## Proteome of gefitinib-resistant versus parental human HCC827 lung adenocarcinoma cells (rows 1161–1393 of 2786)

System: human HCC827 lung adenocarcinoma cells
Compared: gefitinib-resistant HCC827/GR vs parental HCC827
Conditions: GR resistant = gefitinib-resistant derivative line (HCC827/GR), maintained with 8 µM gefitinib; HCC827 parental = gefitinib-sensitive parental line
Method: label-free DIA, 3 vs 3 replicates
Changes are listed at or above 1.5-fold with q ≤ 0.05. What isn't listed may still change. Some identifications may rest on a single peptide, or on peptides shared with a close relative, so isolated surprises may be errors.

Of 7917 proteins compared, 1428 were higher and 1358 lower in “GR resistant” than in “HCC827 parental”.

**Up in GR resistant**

| symbol | protein | factor | replicates agreeing | q |
| --- | --- | --- | --- | --- |
| ZC3HAV1L | Zinc finger CCCH-type antiviral protein 1-like | 2.8x | 3/3 | 0.0003 |
| TK2 | Thymidine kinase 2, mitochondrial | 2.8x | 3/3 | 0.0005 |
| SPR | Sepiapterin reductase | 2.8x | 3/3 | 6e-05 |
| ACAA2 | 3-ketoacyl-CoA thiolase, mitochondrial | 2.8x | 3/3 | 0.0001 |
| CALD1 | Caldesmon | 2.8x | 3/3 | 0.01 |
| ANO6 | Anoctamin-6 | 2.8x | 3/3 | 0.02 |
| TMEM9 | Proton-transporting V-type ATPase complex assembly regulator TMEM9 | 2.8x | 3/3 | 0.001 |
| PLSCR3 | Phospholipid scramblase 3 | 2.8x | 3/3 | 0.0009 |
| PGPEP1 | Pyroglutamyl-peptidase 1 | 2.8x | 3/3 | 0.003 |
| AMPD2 | AMP deaminase 2 | 2.8x | 3/3 | 0.002 |
| ADD3 | Gamma-adducin | 2.8x | 3/3 | 0.02 |
| G6PD | Glucose-6-phosphate 1-dehydrogenase | 2.8x | 3/3 | 0.0001 |
| DPP3 | Dipeptidyl peptidase 3 | 2.8x | 3/3 | 9e-05 |
| ENOSF1 | Mitochondrial enolase superfamily member 1 | 2.8x | 3/3 | 0.002 |
| TBC1D9B | TBC1 domain family member 9B | 2.7x | 3/3 | 6e-05 |
| GAPDHS | Glyceraldehyde-3-phosphate dehydrogenase, testis-specific | 2.7x | 3/3 | 0.009 |
| CERS2 | Ceramide synthase 2 | 2.7x | 3/3 | 0.0001 |
| IMPA2 | Inositol monophosphatase 2 | 2.7x | 3/3 | 0.006 |
| IAH1 | Isoamyl acetate-hydrolyzing esterase 1 homolog | 2.7x | 3/3 | 0.003 |
| HK1 | Hexokinase-1 | 2.7x | 3/3 | 0.02 |
| GALK2 | N-acetylgalactosamine kinase | 2.7x | 3/3 | 0.01 |
| MDH2 | Malate dehydrogenase, mitochondrial | 2.7x | 3/3 | 0.007 |
| LGALSL | Galectin-related protein | 2.7x | 3/3 | 0.006 |
| PC | Pyruvate carboxylase, mitochondrial | 2.7x | 3/3 | 6e-05 |
| GPRC5C | G-protein coupled receptor family C group 5 member C | 2.7x | 3/3 | 0.001 |
| CMTM3 | CKLF-like MARVEL transmembrane domain-containing protein 3 | 2.7x | 3/3 | 0.001 |
| PDPR | Pyruvate dehydrogenase phosphatase regulatory subunit, mitochondrial | 2.7x | 3/3 | 0.0006 |
| DYNC1I2 | Cytoplasmic dynein 1 intermediate chain 2 | 2.7x | 3/3 | 0.04 |
| DBI | Acyl-CoA-binding protein | 2.7x | 3/3 | 0.0005 |
| ACAA1 | 3-ketoacyl-CoA thiolase, peroxisomal | 2.7x | 3/3 | 0.0001 |
| PDK1 | [Pyruvate dehydrogenase (acetyl-transferring)] kinase isozyme 1, mitochondrial | 2.7x | 3/3 | 0.0001 |
| PPP2R3A | Serine/threonine-protein phosphatase 2A regulatory subunit B'' subunit alpha | 2.7x | 3/3 | 0.0007 |
| MLLT6 | Protein AF-17 | 2.7x | 3/3 | 0.001 |
| SELENOO | Protein adenylyltransferase SelO, mitochondrial | 2.7x | 3/3 | 0.03 |
| RNF19A | E3 ubiquitin-protein ligase RNF19A | 2.7x | 3/3 | 0.02 |
| ATP6V1D | V-type proton ATPase subunit D | 2.7x | 3/3 | 0.0006 |
| TMEM102 | Transmembrane protein 102 | 2.7x | 3/3 | 0.04 |
| TLCD4 | TLC domain-containing protein 4 | 2.7x | 3/3 | 0.002 |
| AUH | Methylglutaconyl-CoA hydratase, mitochondrial | 2.7x | 3/3 | 8e-05 |
| TRIP6 | Thyroid receptor-interacting protein 6 | 2.6x | 3/3 | 7e-05 |
| PAM | Peptidyl-glycine alpha-amidating monooxygenase | 2.6x | 3/3 | 0.001 |
| FCSK | L-fucose kinase | 2.6x | 3/3 | 0.0004 |
| PECR | Peroxisomal trans-2-enoyl-CoA reductase | 2.6x | 3/3 | 0.0004 |
| CDKN2B | Cyclin-dependent kinase 4 inhibitor B | 2.6x | 3/3 | 0.003 |
| ATP6V1B2 | V-type proton ATPase subunit B, brain isoform | 2.6x | 3/3 | 5e-05 |
| PCCB | Propionyl-CoA carboxylase beta chain, mitochondrial | 2.6x | 3/3 | 0.0003 |
| GSTT1 | Glutathione S-transferase theta-1 | 2.6x | 3/3 | 0.0001 |
| HSDL2 | Hydroxysteroid dehydrogenase-like protein 2 | 2.6x | 3/3 | 5e-05 |
| RAB9A | Ras-related protein Rab-9A | 2.6x | 3/3 | 7e-05 |
| DUSP23 | Dual specificity protein phosphatase 23 | 2.6x | 3/3 | 0.0001 |
| HADHA | Trifunctional enzyme subunit alpha, mitochondrial | 2.6x | 3/3 | 0.0002 |
| ALDH4A1 | Delta-1-pyrroline-5-carboxylate dehydrogenase, mitochondrial | 2.6x | 3/3 | 0.0002 |
| FBXO17 | F-box only protein 17 | 2.6x | 3/3 | 0.0007 |
| PLBD2 | Putative phospholipase B-like 2 | 2.6x | 3/3 | 0.0004 |
| PGAM1 | Phosphoglycerate mutase 1 | 2.6x | 3/3 | 9e-05 |
| RAB32 | Ras-related protein Rab-32 | 2.6x | 3/3 | 0.04 |
| STX3 | Syntaxin-3 | 2.6x | 3/3 | 0.001 |
| ZBED1 | E3 SUMO-protein ligase ZBED1 | 2.6x | 3/3 | 0.02 |
| FGD4 | FYVE, RhoGEF and PH domain-containing protein 4 | 2.6x | 3/3 | 0.0002 |
| TMBIM1 | Protein lifeguard 3 | 2.6x | 3/3 | 0.003 |
| ITPR2 | Inositol 1,4,5-trisphosphate-gated calcium channel ITPR2 | 2.6x | 3/3 | 0.0002 |
| VPS41 | Vacuolar protein sorting-associated protein 41 homolog | 2.6x | 3/3 | 0.0002 |
| NADSYN1 | Glutamine-dependent NAD(+) synthetase | 2.6x | 3/3 | 0.002 |
| ARSD | Arylsulfatase D | 2.6x | 3/3 | 0.0004 |
| ABCD1 | ATP-binding cassette sub-family D member 1 | 2.6x | 3/3 | 0.0002 |
| WBP2 | WW domain-binding protein 2 | 2.6x | 3/3 | 0.03 |
| ATP6V1F | V-type proton ATPase subunit F | 2.6x | 3/3 | 9e-05 |
| MLYCD | Malonyl-CoA decarboxylase, mitochondrial | 2.6x | 3/3 | 0.0006 |
| PRDX5 | Peroxiredoxin-5, mitochondrial | 2.6x | 3/3 | 0.0004 |
| PGGHG | Protein-glucosylgalactosylhydroxylysine glucosidase | 2.6x | 3/3 | 0.008 |
| CNP | 2',3'-cyclic-nucleotide 3'-phosphodiesterase | 2.6x | 3/3 | 0.0001 |
| PRXL2B | Prostamide/prostaglandin F synthase | 2.6x | 3/3 | 0.001 |
| ZNF385A | Zinc finger protein 385A | 2.5x | 3/3 | 0.0008 |
| GDAP1 | Ganglioside-induced differentiation-associated protein 1 | 2.5x | 3/3 | 0.02 |
| CFL2 | Cofilin-2 | 2.5x | 3/3 | 6e-05 |
| SLC37A3 | Sugar phosphate exchanger 3 | 2.5x | 3/3 | 0.02 |
| RRAGA | Ras-related GTP-binding protein A | 2.5x | 3/3 | 0.0004 |
| VPS37C | Vacuolar protein sorting-associated protein 37C | 2.5x | 3/3 | 0.02 |
| GAPDH | Glyceraldehyde-3-phosphate dehydrogenase | 2.5x | 3/3 | 6e-05 |
| TMEM258 | Dolichyl-diphosphooligosaccharide--protein glycosyltransferase subunit TMEM258 | 2.5x | 3/3 | 0.05 |
| UGCG | Ceramide glucosyltransferase | 2.5x | 3/3 | 0.006 |
| EPS8L2 | Epidermal growth factor receptor kinase substrate 8-like protein 2 | 2.5x | 3/3 | 0.01 |
| HADHB | Trifunctional enzyme subunit beta, mitochondrial | 2.5x | 3/3 | 0.0001 |
| ECHDC3 | Enoyl-CoA hydratase domain-containing protein 3, mitochondrial | 2.5x | 3/3 | 0.002 |
| RHOG | Rho-related GTP-binding protein RhoG | 2.5x | 3/3 | 0.03 |
| HECW2 | E3 ubiquitin-protein ligase HECW2 | 2.5x | 3/3 | 0.0008 |
| DNAJB2 | DnaJ homolog subfamily B member 2 | 2.5x | 3/3 | 0.0004 |
| HYAL2 | Hyaluronidase-2 | 2.5x | 2/2 | 0.01 |
| SNX33 | Sorting nexin-33 | 2.5x | 3/3 | 0.0004 |
| ACAD8 | Isobutyryl-CoA dehydrogenase, mitochondrial | 2.5x | 3/3 | 0.0002 |
| LMBRD1 | Lysosomal cobalamin transport escort protein LMBD1 | 2.5x | 3/3 | 0.02 |
| ATP6V1E1 | V-type proton ATPase subunit E 1 | 2.5x | 3/3 | 0.0001 |
| RHOQ | Rho-related GTP-binding protein RhoQ | 2.5x | 3/3 | 0.006 |
| CPT1A | Carnitine O-palmitoyltransferase 1, liver isoform | 2.5x | 3/3 | 0.0002 |

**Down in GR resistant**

| gene | name | factor | replicates agreeing | q |
| --- | --- | --- | --- | --- |
| NCAPG | Condensin complex subunit 3 | 2.4x | 3/3 | 0.0004 |
| EMC9 | ER membrane protein complex subunit 9 | 2.4x | 3/3 | 0.006 |
| ALKBH2 | DNA oxidative demethylase ALKBH2 | 2.4x | 2/2 | 0.007 |
| UBR5 | E3 ubiquitin-protein ligase UBR5 | 2.4x | 3/3 | 0.0001 |
| RCC2 | Protein RCC2 | 2.4x | 3/3 | 0.0002 |
| AMMECR1 | Nuclear protein AMMECR1 | 2.4x | 2/2 | 0.01 |
| ZFP36L1 | mRNA decay activator protein ZFP36L1 | 2.4x | 3/3 | 0.03 |
| SLC29A1 | Equilibrative nucleoside transporter 1 | 2.4x | 3/3 | 0.002 |
| ARHGDIB | Rho GDP-dissociation inhibitor 2 | 2.4x | 3/3 | 0.0002 |
| DPH2 | 2-(3-amino-3-carboxypropyl)histidine synthase subunit 2 | 2.4x | 3/3 | 0.009 |
| ARHGAP18 | Rho GTPase-activating protein 18 | 2.4x | 3/3 | 0.02 |
| SPINT2 | Kunitz-type protease inhibitor 2 | 2.4x | 3/3 | 0.0004 |
| POLA1 | DNA polymerase alpha catalytic subunit | 2.4x | 2/2 | 0.001 |
| POLD2 | DNA polymerase delta subunit 2 | 2.4x | 3/3 | 0.0002 |
| RASA1 | Ras GTPase-activating protein 1 | 2.4x | 3/3 | 0.04 |
| RPIA | Ribose-5-phosphate isomerase | 2.4x | 3/3 | 0.0007 |
| IPO8 | Importin-8 | 2.4x | 3/3 | 0.02 |
| TBC1D22B | TBC1 domain family member 22B | 2.4x | 3/3 | 0.002 |
| MTHFD1 | C-1-tetrahydrofolate synthase, cytoplasmic | 2.4x | 3/3 | 0.02 |
| NUF2 | Kinetochore protein Nuf2 | 2.3x | 3/3 | 0.005 |
| PM20D2 | Xaa-Arg dipeptidase | 2.3x | 3/3 | 0.01 |
| SLFN5 | Schlafen family member 5 | 2.3x | 3/3 | 0.0001 |
| HIRIP3 | HIRA-interacting protein 3 | 2.3x | 3/3 | 0.007 |
| MELTF | Melanotransferrin | 2.3x | 3/3 | 0.0003 |
| GINS2 | DNA replication complex GINS protein PSF2 | 2.3x | 3/3 | 0.002 |
| UTP14A | U3 small nucleolar RNA-associated protein 14 homolog A | 2.3x | 3/3 | 9e-05 |
| NDE1 | Nuclear distribution protein nudE homolog 1 | 2.3x | 3/3 | 0.008 |
| SEMA4B | Semaphorin-4B | 2.3x | 3/3 | 0.0004 |
| TTI2 | TELO2-interacting protein 2 | 2.3x | 3/3 | 0.001 |
| GRWD1 | Glutamate-rich WD repeat-containing protein 1 | 2.3x | 3/3 | 0.01 |
| TMEM70 | Transmembrane protein 70, mitochondrial | 2.3x | 3/3 | 0.001 |
| STAU2 | Double-stranded RNA-binding protein Staufen homolog 2 | 2.3x | 3/3 | 0.0003 |
| FN1 | Fibronectin | 2.3x | 3/3 | 0.0003 |
| LPIN1 | Phosphatidate phosphatase LPIN1 | 2.3x | 3/3 | 0.001 |
| AHR | Aryl hydrocarbon receptor | 2.3x | 3/3 | 0.0006 |
| NOC4L | Nucleolar complex protein 4 homolog | 2.3x | 3/3 | 0.0003 |
| ZNF280C | Zinc finger protein 280C | 2.3x | 3/3 | 0.0001 |
| NFATC2IP | NFATC2-interacting protein | 2.3x | 3/3 | 0.003 |
| MSH2 | DNA mismatch repair protein Msh2 | 2.3x | 3/3 | 0.03 |
| KRT7 | Keratin, type II cytoskeletal 7 | 2.3x | 3/3 | 9e-05 |
| CHTF8 | Chromosome transmission fidelity protein 8 homolog | 2.3x | 3/3 | 0.007 |
| MED30 | Mediator of RNA polymerase II transcription subunit 30 | 2.3x | 3/3 | 0.03 |
| PHETA2 | Sesquipedalian-2 | 2.3x | 2/2 | 0.003 |
| PLD6 | Mitochondrial cardiolipin hydrolase | 2.3x | 2/2 | 0.02 |
| SLC38A10 | Solute carrier family 38 member 10 | 2.3x | 3/3 | 0.0005 |
| STRBP | Spermatid perinuclear RNA-binding protein | 2.3x | 3/3 | 0.003 |
| POLR3A | DNA-directed RNA polymerase III subunit RPC1 | 2.3x | 3/3 | 0.0003 |
| NOLC1 | Nucleolar and coiled-body phosphoprotein 1 | 2.3x | 3/3 | 0.0002 |
| CIP2A | Protein CIP2A | 2.3x | 3/3 | 0.0004 |
| MTHFD2 | Bifunctional methylenetetrahydrofolate dehydrogenase/cyclohydrolase, mitochondrial | 2.3x | 3/3 | 0.0003 |
| DRAP1 | Dr1-associated corepressor | 2.3x | 3/3 | 0.04 |
| TMEM205 | Transmembrane protein 205 | 2.3x | 3/3 | 0.0009 |
| TOE1 | Target of EGR1 protein 1 | 2.3x | 3/3 | 0.0005 |
| NAPG | Gamma-soluble NSF attachment protein | 2.2x | 3/3 | 0.003 |
| OAT | Ornithine aminotransferase, mitochondrial | 2.2x | 3/3 | 0.0001 |
| POLR1G | DNA-directed RNA polymerase I subunit RPA34 | 2.2x | 3/3 | 0.0008 |
| TBC1D25 | TBC1 domain family member 25 | 2.2x | 3/3 | 0.009 |
| RHOF | Rho-related GTP-binding protein RhoF | 2.2x | 3/3 | 0.0004 |
| RAC2 | Ras-related C3 botulinum toxin substrate 2 | 2.2x | 3/3 | 0.0001 |
| ASNS | Asparagine synthetase [glutamine-hydrolyzing] | 2.2x | 3/3 | 0.0001 |
| SHCBP1 | SHC SH2 domain-binding protein 1 | 2.2x | 3/3 | 0.001 |
| PDXDC1 | Pyridoxal-dependent decarboxylase domain-containing protein 1 | 2.2x | 3/3 | 0.0004 |
| PLCH1 | 1-phosphatidylinositol 4,5-bisphosphate phosphodiesterase eta-1 | 2.2x | 2/2 | 0.04 |
| POLR3E | DNA-directed RNA polymerase III subunit RPC5 | 2.2x | 3/3 | 0.0006 |
| H2AZ1/H2AZ2 | Histone H2A.Z | 2.2x | 3/3 | 0.0003 |
| ABCE1 | ATP-binding cassette sub-family E member 1 | 2.2x | 3/3 | 0.04 |
| OSGEPL1 | tRNA N6-adenosine threonylcarbamoyltransferase, mitochondrial | 2.2x | 3/3 | 0.0006 |
| LAMP3 | Lysosome-associated membrane glycoprotein 3 | 2.2x | 3/3 | 0.007 |
| RFC2 | Replication factor C subunit 2 | 2.2x | 3/3 | 0.0001 |
| GBP1 | Guanylate-binding protein 1 | 2.2x | 3/3 | 0.0002 |
| SRD5A3 | Polyprenal reductase | 2.2x | 3/3 | 0.02 |
| LAD1 | Ladinin-1 | 2.2x | 3/3 | 0.0001 |
| POU2F1 | POU domain, class 2, transcription factor 1 | 2.2x | 3/3 | 0.007 |
| ERRFI1 | ERBB receptor feedback inhibitor 1 | 2.2x | 2/2 | 0.01 |
| PLEKHG3 | Pleckstrin homology domain-containing family G member 3 | 2.2x | 3/3 | 0.002 |
| OSBPL3 | Oxysterol-binding protein-related protein 3 | 2.2x | 3/3 | 0.0005 |
| HIKESHI | Protein Hikeshi | 2.2x | 3/3 | 0.004 |
| TRIM28 | Transcription intermediary factor 1-beta | 2.2x | 3/3 | 0.008 |
| SMURF2 | E3 ubiquitin-protein ligase SMURF2 | 2.2x | 3/3 | 0.003 |
| PPWD1 | Peptidylprolyl isomerase domain and WD repeat-containing protein 1 | 2.2x | 3/3 | 0.0006 |
| MRC2 | C-type mannose receptor 2 | 2.2x | 3/3 | 0.002 |
| PLSCR1 | Phospholipid scramblase 1 | 2.2x | 3/3 | 0.0001 |
| CAPN15 | Calpain-15 | 2.2x | 3/3 | 0.001 |
| WRAP73 | WD repeat-containing protein WRAP73 | 2.2x | 2/2 | 0.03 |
| PISD | Phosphatidylserine decarboxylase proenzyme, mitochondrial | 2.2x | 3/3 | 0.01 |
| CLEC3B | Tetranectin | 2.2x | 3/3 | 0.05 |
| SERPINB1 | Leukocyte elastase inhibitor | 2.2x | 3/3 | 0.0007 |
| ROR1 | Inactive tyrosine-protein kinase transmembrane receptor ROR1 | 2.2x | 3/3 | 0.0009 |
| RANBP1 | Ran-specific GTPase-activating protein | 2.2x | 3/3 | 0.0006 |
| KNSTRN | Small kinetochore-associated protein | 2.2x | 3/3 | 0.002 |
| ARFGEF1 | Brefeldin A-inhibited guanine nucleotide-exchange protein 1 | 2.2x | 3/3 | 0.0001 |
| METTL16 | RNA N(6)-adenosine-methyltransferase METTL16 | 2.2x | 3/3 | 0.02 |
| AHSA1 | Activator of 90 kDa heat shock protein ATPase homolog 1 | 2.1x | 3/3 | 0.0001 |

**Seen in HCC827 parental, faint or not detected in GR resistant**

| gene name | description | replicates detected |
| --- | --- | --- |
| FMN1 | Formin-1 | 3/3 |
| OBI1 | ORC ubiquitin ligase 1 | 3/3 |
| TMEM14A | Transmembrane protein 14A | 3/3 |
| CENPN | Centromere protein N | 3/3 |
| MARVELD3 | MARVEL domain-containing protein 3 | 3/3 |
| SS18L2 | SS18-like protein 2 | 3/3 |
| FCHO1 | F-BAR domain only protein 1 | 3/3 |
| CASP8AP2 | CASP8-associated protein 2 | 3/3 |
| LRRC8B | Volume-regulated anion channel subunit LRRC8B | 3/3 |
| JAG1 | Protein jagged-1 | 3/3 |
| TCF12 | Transcription factor 12 | 3/3 |
| DEPDC1 | DEP domain-containing protein 1A | 3/3 |
| GEN1 | Flap endonuclease GEN homolog 1 | 3/3 |
| ALPK1 | Alpha-protein kinase 1 | 3/3 |
| PAX9 | Paired box protein Pax-9 | 3/3 |
| ZNF273 | Zinc finger protein 273 | 3/3 |
| UBXN2A | UBX domain-containing protein 2A | 3/3 |
| ARHGAP44 | Rho GTPase-activating protein 44 | 3/3 |
| METTL8 | tRNA N(3)-cytidine methyltransferase METTL8, mitochondrial | 3/3 |
| ZNF107 | Zinc finger protein 107 | 3/3 |
| NAB1 | NGFI-A-binding protein 1 | 3/3 |
| HASPIN | Serine/threonine-protein kinase haspin | 3/3 |
| CD302 | CD302 antigen | 3/3 |
| BDP1 | Transcription factor TFIIIB component B'' homolog | 3/3 |
| MIS18A | Protein Mis18-alpha | 3/3 |
| ICE2 | Little elongation complex subunit 2 | 3/3 |
| RTTN | Rotatin | 3/3 |
| SIRT7 | NAD-dependent protein deacetylase sirtuin-7 | 3/3 |
| THEMIS2 | Protein THEMIS2 | 3/3 |
| SLFN13 | Schlafen family member 13 | 3/3 |
| DOP1A | Protein DOP1A | 3/3 |
| LRP5 | Low-density lipoprotein receptor-related protein 5 | 3/3 |
| SLC7A11 | Cystine/glutamate transporter | 3/3 |
| TROAP | Tastin | 3/3 |
| ARHGEF35 | Rho guanine nucleotide exchange factor 35 | 3/3 |
| DCLK1 | Serine/threonine-protein kinase DCLK1 | 3/3 |
| OVOL2 | Transcription factor Ovo-like 2 | 3/3 |
| ABHD2 | Monoacylglycerol lipase ABHD2 | 3/3 |
| FRAS1 | Extracellular matrix organizing protein FRAS1 | 3/3 |
| CDT1 | DNA replication factor Cdt1 | 3/3 |
| KLF3 | Krueppel-like factor 3 | 3/3 |
| SNAPC5 | snRNA-activating protein complex subunit 5 | 3/3 |
| KALRN | Kalirin | 3/3 |
| TRIM44 | Tripartite motif-containing protein 44 | 3/3 |
| ALOXE3 | Hydroperoxide isomerase ALOXE3 | 3/3 |
| TEAD4 | Transcriptional enhancer factor TEF-3 | 3/3 |